## CTHT_0065470 (60S ribosomal protein L38-like protein), Chaetomium thermophilum

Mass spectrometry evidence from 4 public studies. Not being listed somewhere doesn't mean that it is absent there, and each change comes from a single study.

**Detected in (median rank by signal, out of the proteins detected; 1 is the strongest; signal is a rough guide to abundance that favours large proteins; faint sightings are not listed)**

* cultured cells	no. 200 of 5000 (1 study)
* mycelium	no. 1100 of 3700 (1 study)

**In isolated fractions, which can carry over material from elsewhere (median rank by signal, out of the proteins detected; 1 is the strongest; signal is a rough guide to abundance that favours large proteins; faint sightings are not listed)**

* cultured cells, high-molecular-weight SEC fractions	no. 140 of 3000 (1 study)

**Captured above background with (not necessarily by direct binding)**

* IgG-Sepharose TAP pull-outs from mycelium of Chaetomium thermophilum; Naa15 pull-down vs untagged wild-type control: 3.2x (n=3)